Protein composition of Arabidopsis thaliana seedling roots (1 to 199 of 798)

Roots of Arabidopsis thaliana seedlings were collected and their proteins extracted, digested and measured by label-free data-independent mass spectrometry. These are the untreated control plants of an experiment on airborne compounds from a plant growth-promoting bacterium.

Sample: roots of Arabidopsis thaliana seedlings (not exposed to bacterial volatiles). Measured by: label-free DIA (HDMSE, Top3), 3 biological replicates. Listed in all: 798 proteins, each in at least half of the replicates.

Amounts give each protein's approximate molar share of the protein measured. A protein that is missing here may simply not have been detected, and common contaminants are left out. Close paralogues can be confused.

1. At1g78850 EP1-like glycoprotein 3 [Q9ZVA4] [1.1%]
2. ENO2 Bifunctional enolase 2/transcriptional activator [P25696] [1%]
3. At5g08670 ATP synthase subunit beta-1, mitochondrial [P83483] [0.99%]
4. JAL34 Jacalin-related lectin 34 [O04310] [0.94%]
5. PBP1 PYK10-binding protein 1 [O04314] [0.9%]
6. FBA8 Fructose-bisphosphate aldolase 8, cytosolic [Q9LF98] [0.9%]
7. MDH1 Malate dehydrogenase 1, cytoplasmic [P93819] [0.88%]
8. GSTF9 Glutathione S-transferase F9 [O80852] [0.84%]
9. At1g03220 Eukaryotic aspartyl protease family protein [Q9ZVS4] [0.8%]
10. GAPC1 Glyceraldehyde-3-phosphate dehydrogenase GAPC1, cytosolic [P25858] [0.75%]
11. PER32 Peroxidase 32 [Q9LHB9] [0.72%]
12. PGK3 Phosphoglycerate kinase 3, cytosolic [Q9SAJ4] [0.71%]
13. ATPA ATP synthase subunit alpha, mitochondrial [P92549] [0.7%]
14. BFRUCT3 Acid beta-fructofuranosidase 3, vacuolar [Q43348] [0.68%]
15. At2g44790 Uclacyanin-2 [O80517] [0.68%]
16. ACT2 Actin-2 [Q96292] [0.65%]
17. KTI4 Kunitz trypsin inhibitor 4 [Q8RXD5] [0.64%]
18. PER34 Peroxidase 34 [Q9SMU8] [0.62%]
19. CYP18-4 Peptidyl-prolyl cis-trans isomerase CYP18-4 [Q42406] [0.61%]
20. RD21A Cysteine proteinase RD21A [P43297] [0.61%]
21. VDAC1 Mitochondrial outer membrane protein porin 1 [Q9SRH5] [0.59%]
22. CTIMC Triosephosphate isomerase, cytosolic [P48491] [0.58%]
23. TRX3 Thioredoxin H3 [Q42403] [0.58%]
24. PER71 Peroxidase 71 [Q43387] [0.56%]
25. VHA-A V-type proton ATPase catalytic subunit A [O23654] [0.56%]
26. At1g53240 Malate dehydrogenase 1, mitochondrial [Q9ZP06] [0.54%]
27. GSTF10 Glutathione S-transferase F10 [P42761] [0.54%]
28. At4g16260 Glycosyl hydrolase superfamily protein [A0A1P8B3U2] [0.53%]
29. DJ1A Protein DJ-1 homolog A [Q9FPF0] [0.52%]
30. ARF2-A ADP-ribosylation factor 2-A [Q9LQC8] [0.52%]
31. At3g20370 TRAF-like family protein [A0A1I9LRA3] [0.51%]
32. TCTP1 Translationally-controlled tumor protein 1 [P31265] [0.51%]
33. ACT7 Actin-7 [P53492] [0.51%]
34. TUBA6 Tubulin alpha-6 chain [P29511] [0.5%]
35. VDAC3 Mitochondrial outer membrane protein porin 3 [Q9SMX3] [0.5%]
36. VHA-B1 V-type proton ATPase subunit B1 [P11574] [0.5%]
37. At5g19510 Elongation factor 1-beta 2 [Q9SCX3] [0.47%]
38. PED1 3-ketoacyl-CoA thiolase 2, peroxisomal [Q56WD9] [0.47%]
39. ADK1 Adenosine kinase 1 [Q9SF85] [0.47%]
40. NADP-ME2 NADP-dependent malic enzyme 2 [Q9LYG3] [0.46%]
41. RGP1 UDP-arabinopyranose mutase 1 [Q9SRT9] [0.46%]
42. RPP0B Large ribosomal subunit protein uL10y [Q42112] [0.44%]
43. PER3 Peroxidase 3 [O23044] [0.43%]
44. JAL33 Jacalin-related lectin 33 [O04311] [0.43%]
45. GLL22 GDSL esterase/lipase 22 [Q1H583] [0.43%]
46. FQR1 NAD(P)H dehydrogenase (quinone) FQR1 [Q9LSQ5] [0.42%]
47. GSTF8 Glutathione S-transferase F8, chloroplastic [Q96266] [0.42%]
48. NDK1 Nucleoside diphosphate kinase 1 [P39207] [0.42%]
49. At2g31390 Probable fructokinase-1 [Q9SID0] [0.42%]
50. OASA1 Cysteine synthase 1 [P47998] [0.42%]
51. HIR3 Hypersensitive-induced response protein 3 [Q9SRH6] [0.41%]
52. MLP328 MLP-like protein 328 [Q9ZVF3] [0.41%]
53. PLAT2 PLAT domain-containing protein 2 [Q9SIE7] [0.4%]
54. P40 40S ribosomal protein SA [B9DG17] [0.39%]
55. BGLU23 Beta-glucosidase 23 [Q9SR37] [0.38%]
56. HOL1 HARMLESS TO OZONE LAYER 1 [A0A2H1ZE37] [0.38%]
57. PRXIIB Peroxiredoxin-2B [Q9XEX2] [0.37%]
58. CYP18-3 Peptidyl-prolyl cis-trans isomerase CYP18-3 [P34790] [0.37%]
59. AGAL3 Alpha-galactosidase 3 [Q8VXZ7] [0.36%]
60. FBA3 Fructose-bisphosphate aldolase 3, chloroplastic [Q9ZU52] [0.36%]
61. LAP1 Leucine aminopeptidase 1 [P30184] [0.35%]
62. CCOAOMT1 Caffeoyl-CoA O-methyltransferase 1 [O49499] [0.35%]
63. PME18 Pectinesterase/pectinesterase inhibitor 18 [Q1JPL7] [0.35%]
64. CYTB5-E Cytochrome b5 isoform E [Q42342] [0.34%]
65. MDAR2 Monodehydroascorbate reductase 2 [Q93WJ8] [0.34%]
66. MOJ9.20 Eukaryotic aspartyl protease family protein [F4K5B9] [0.34%]
67. APX1 L-ascorbate peroxidase 1, cytosolic [Q05431] [0.34%]
68. GRF3 14-3-3-like protein GF14 psi [P42644] [0.34%]
69. GLN1-2 Glutamine synthetase cytosolic isozyme 1-2 [Q8LCE1] [0.33%]
70. GLP4 Germin-like protein subfamily 2 member 1 [P94014] [0.33%]
71. PER22 Peroxidase 22 [P24102] [0.33%]
72. PCAP1 Plasma membrane-associated cation-binding protein 1 [Q96262] [0.32%]
73. GSTF2 Glutathione S-transferase F2 [P46422] [0.32%]
74. APA1 Aspartic proteinase A1 [O65390] [0.32%]
75. JAL35 Jacalin-related lectin 35 [O04309] [0.32%]
76. NIT2 Nitrilase 2 [P32962] [0.32%]
77. TRA2 Aldolase-type TIM barrel family protein [Q9LYR4] [0.32%]
78. FBA4 Fructose-bisphosphate aldolase 4, cytosolic [F4KGQ0] [0.32%]
79. At1g57720 Probable elongation factor 1-gamma 2 [Q9FVT2] [0.32%]
80. GRF1 14-3-3-like protein GF14 chi [P42643] [0.31%]
81. GAPCP1 Glyceraldehyde-3-phosphate dehydrogenase GAPCP1, chloroplastic [Q9SAJ6] [0.31%]
82. RGP2 UDP-arabinopyranose mutase 2 [Q9LFW1] [0.31%]
83. At4g02450 HSP20-like chaperones superfamily protein [F4JHJ0] [0.31%]
84. NSP1 Thiohydroximate-O-sulfate sulfur/sulfate-lyase (nitrile-forming) NSP1 [Q9SDM9] [0.31%]
85. RBG8 Glycine-rich RNA-binding protein 8 [Q03251] [0.3%]
86. PDIL1-1 Protein disulfide isomerase-like 1-1 [Q9XI01] [0.3%]
87. TUBA3 Tubulin alpha-3 chain [Q56WH1] [0.29%]
88. NTR2 Thioredoxin reductase 2 [Q39242] [0.29%]
89. At1g03230 Eukaryotic aspartyl protease family protein [Q9ZVS5] [0.29%]
90. PDH2 Pyruvate dehydrogenase E1 component subunit beta-1, mitochondrial [Q38799] [0.28%]
91. SHM4 Serine hydroxymethyltransferase 4 [O23254] [0.28%]
92. At2g20420 Succinate--CoA ligase [ADP-forming] subunit beta, mitochondrial [O82662] [0.28%]
93. FLA8 Fasciclin-like arabinogalactan protein 8 [O22126] [0.28%]
94. OSM34 Osmotin-like protein OSM34 [P50700] [0.27%]
95. UGP2 UTP--glucose-1-phosphate uridylyltransferase 2 [Q9M9P3] [0.27%]
96. DHAR1 Glutathione S-transferase DHAR1, mitochondrial [Q9FWR4] [0.27%]
97. ZW9 At1g58270/F19C14_8 [Q9SLV3] [0.26%]
98. GRF6 14-3-3-like protein G-BOX factor 14 lambda [P48349] [0.25%]
99. PRF1 Profilin-1 [Q42449] [0.25%]
100. GSTF6 Glutathione S-transferase F6 [P42760] [0.25%]
101. ADH2 Alcohol dehydrogenase class-3 [Q96533] [0.24%]
102. TUBB2 Tubulin beta-2 chain [Q56YW9] [0.24%]
103. RPS28A Small ribosomal subunit protein eS28z/eS28y [Q9SR73] [0.24%]
104. MS1 5-methyltetrahydropteroyltriglutamate--homocysteine methyltransferase 1 [O50008] [0.24%]
105. PGDH1 D-3-phosphoglycerate dehydrogenase 1, chloroplastic [O49485] [0.24%]
106. RD21B Probable cysteine protease RD21B [Q9FMH8] [0.23%]
107. CYP19-1 Peptidyl-prolyl cis-trans isomerase CYP19-1 [Q38900] [0.23%]
108. NRS/ER Bifunctional dTDP-4-dehydrorhamnose 3,5-epimerase/dTDP-4-dehydrorhamnose reductase [Q9LQ04] [0.23%]
109. GLN1-1 Glutamine synthetase cytosolic isozyme 1-1 [Q56WN1] [0.23%]
110. CAM2 Calmodulin-2 [P0DH97] [0.23%]
111. RPP2B Large ribosomal subunit protein P2y [Q9SLF7] [0.23%]
112. GDH2 Glutamate dehydrogenase 2 [Q38946] [0.23%]
113. CPN20 20 kDa chaperonin, chloroplastic [O65282] [0.23%]
114. DTC Mitochondrial dicarboxylate/tricarboxylate transporter DTC [Q9C5M0] [0.22%]
115. MDAR6 Monodehydroascorbate reductase 6 [F4I576] [0.22%]
116. MRO11.13 MD-2-related lipid recognition domain-containing protein [Q9FF97] [0.22%]
117. At4g13180 AT4g13180/F17N18_70 [Q9SVQ9] [0.22%]
118. RPS27A Small ribosomal subunit protein eS27z [O64650] [0.22%]
119. GRF8 14-3-3-like protein G-BOX factor 14 kappa [P48348] [0.22%]
120. CAD4 Cinnamyl alcohol dehydrogenase 4 [P48523] [0.22%]
121. GSTU19 Glutathione S-transferase U19 [Q9ZRW8] [0.22%]
122. At3g47520 Malate dehydrogenase, chloroplastic [Q9SN86] [0.22%]
123. RPS12A Small ribosomal subunit protein eS12z [Q9S9P1] [0.22%]
124. FLA7 Fasciclin-like arabinogalactan protein 7 [Q9SJ81] [0.21%]
125. PRXIIC Peroxiredoxin-2C [Q9SRZ4] [0.21%]
126. MOD1 Enoyl-[acyl-carrier-protein] reductase [NADH], chloroplastic [Q9SLA8] [0.21%]
127. RBG7 Glycine-rich RNA-binding protein 7 [Q03250] [0.21%]
128. At1g09640 Probable elongation factor 1-gamma 1 [O04487] [0.21%]
129. LEA26 At2g44060 [O80576] [0.2%]
130. At3g12390 Nascent polypeptide-associated complex subunit alpha-like protein 1 [Q9LHG9] [0.2%]
131. RPL40A Ubiquitin-ribosomal protein eL40z fusion protein [B9DHA6] [0.2%]
132. BFRUCT4 Acid beta-fructofuranosidase 4, vacuolar [Q39041] [0.2%]
133. ALDH2C4 Aldehyde dehydrogenase family 2 member C4 [Q56YU0] [0.2%]
134. VHA-C V-type proton ATPase subunit C [Q9SDS7] [0.2%]
135. ML3 MD-2-related lipid-recognition protein 3 [Q9FF98] [0.2%]
136. RIDA Reactive Intermediate Deaminase A, chloroplastic [Q94JQ4] [0.2%]
137. At3g17020 AT3g17020/K14A17_14 [Q9LSP5] [0.2%]
138. FUM1 Fumarate hydratase 1, mitochondrial [P93033] [0.2%]
139. GRF7 14-3-3-like protein GF14 nu [Q96300] [0.2%]
140. At5g08300 Succinate--CoA ligase [ADP-forming] subunit alpha-1, mitochondrial [P68209] [0.2%]
141. APT1 Adenine phosphoribosyltransferase 1, chloroplastic [P31166] [0.2%]
142. CYSC1 Bifunctional L-3-cyanoalanine synthase/cysteine synthase C1, mitochondrial [Q9S757] [0.2%]
143. PME3 Pectinesterase/pectinesterase inhibitor 3 [O49006] [0.19%]
144. RACK1A Small ribosomal subunit protein RACK1z [O24456] [0.19%]
145. At3g58610 Ketol-acid reductoisomerase, chloroplastic [Q05758] [0.19%]
146. GRF10 14-3-3-like protein GF14 epsilon [P48347] [0.19%]
147. CCH Copper transport protein CCH [O82089] [0.19%]
148. EIF4A1 Eukaryotic initiation factor 4A-1 [P41376] [0.19%]
149. METK4 S-adenosylmethionine synthase 4 [Q9LUT2] [0.19%]
150. PRF2 Profilin-2 [Q42418] [0.19%]
151. ALDH7B4 Aldehyde dehydrogenase family 7 member B4 [Q9SYG7] [0.18%]
152. F26G5_50 At3g44100 [Q9LXQ2] [0.18%]
153. LAC7 Laccase [A0A178V5P5] [0.18%]
154. ATPC ATP synthase subunit gamma, mitochondrial [Q96250] [0.18%]
155. VDAC2 Mitochondrial outer membrane protein porin 2 [Q9FJX3] [0.18%]
156. RPP0A Large ribosomal subunit protein uL10z [O04204] [0.18%]
157. TGG4 Myrosinase 4 [Q8GRX1] [0.17%]
158. CBSX3 CBS domain-containing protein CBSX3, mitochondrial [Q9LEV3] [0.17%]
159. RD21C Probable cysteine protease RD21C [Q9LT78] [0.17%]
160. At4g28940 Phosphorylase superfamily protein [F4JM51] [0.17%]
161. TUFA Elongation factor Tu, mitochondrial [Q9ZT91] [0.17%]
162. PAA1 Proteasome subunit alpha type-6-A [O81146] [0.17%]
163. RPL12A Large ribosomal subunit protein uL11z [P50883] [0.17%]
164. At5g19440 At5g19440 [Q29Q34] [0.17%]
165. AAT1 Acetyl-CoA acetyltransferase, cytosolic 1 [THIC1_ARATH] [0.17%]
166. ASP2 Aspartate aminotransferase, cytoplasmic isozyme 1 [P46645] [0.17%]
167. CPN60 Chaperonin CPN60, mitochondrial [P29197] [0.17%]
168. MPPalpha1 Probable mitochondrial-processing peptidase subunit alpha-1, mitochondrial [Q9ZU25] [0.17%]
169. TIM Triosephosphate isomerase, chloroplastic [Q9SKP6] [0.17%]
170. TGG5 Myrosinase 5 [Q3ECS3] [0.17%]
171. VHA-B2 V-type proton ATPase subunit B2 [Q9SZN1] [0.16%]
172. GULLO2 L-gulonolactone oxidase 2 [Q6NQ66] [0.16%]
173. MDAR1 Monodehydroascorbate reductase 1, peroxisomal [Q9LFA3] [0.16%]
174. PSAT1 Phosphoserine aminotransferase 1, chloroplastic [Q96255] [0.16%]
175. PLAT1 PLAT domain-containing protein 1 [O65660] [0.16%]
176. METK3 S-adenosylmethionine synthase 3 [Q9SJL8] [0.16%]
177. At3g13930 Dihydrolipoyllysine-residue acetyltransferase component 2 of pyruvate dehydrogenase complex, mitochondrial [Q8RWN9] [0.16%]
178. MPT3 Mitochondrial phosphate carrier protein 3, mitochondrial [Q9FMU6] [0.16%]
179. PBA1 Proteasome subunit beta type-6 [Q8LD27] [0.16%]
180. OMT1 Flavone 3'-O-methyltransferase 1 [Q9FK25] [0.16%]
181. F5K20_290 AT3G53990 protein [Q9M328] [0.16%]
182. SDH6 Succinate dehydrogenase subunit 6, mitochondrial [Q941A6] [0.16%]
183. At4g22670 FAM10 family protein At4g22670 [Q93YR3] [0.16%]
184. PRXIIF Peroxiredoxin-2F, mitochondrial [Q9M7T0] [0.16%]
185. PBF1 Proteasome subunit beta [F4JD01] [0.15%]
186. MLP329 MLP-like protein 329 [Q9ZVF2] [0.15%]
187. At3g23600 Alpha/beta-Hydrolases superfamily protein [F4J447] [0.15%]
188. DHAR2 Glutathione S-transferase DHAR2 [Q9FRL8] [0.15%]
189. CRT2 Calreticulin-2 [Q38858] [0.15%]
190. LTA2 Dihydrolipoyllysine-residue acetyltransferase component 4 of pyruvate dehydrogenase complex, chloroplastic [Q9SQI8] [0.15%]
191. At4g10480 Nascent polypeptide-associated complex subunit alpha-like protein 4 [Q9SZY1] [0.15%]
192. NDPK3 Nucleoside diphosphate kinase III, chloroplastic/mitochondrial [O49203] [0.15%]
193. A1 Elongation factor 1-alpha 1 [P0DH99] [0.15%]
194. PRXIIE Peroxiredoxin-2E, chloroplastic [Q949U7] [0.15%]
195. GDPDL3 Glycerophosphodiester phosphodiesterase GDPDL3 [Q9SZ11] [0.15%]
196. At1g07750 At1g07750/F24B9_13 [Q9LQQ3] [0.15%]
197. GRF2 14-3-3-like protein GF14 omega [Q01525] [0.15%]
198. PGD1 6-phosphogluconate dehydrogenase, decarboxylating 1, chloroplastic [Q9SH69] [0.15%]
199. SBT1.4 Subtilisin-like protease SBT1.4 [Q9LVJ1] [0.15%]

Besides glycolytic enzymes and mitochondrial ATP synthase, the most abundant proteins include several that are characteristic of roots: PYK10-binding protein 1 and jacalin-related lectins, which belong to the ER-body myrosinase system of Brassicaceae roots, EP1-like glycoprotein and a set of class III peroxidases. Vacuolar invertase and V-type ATPase subunits are also prominent.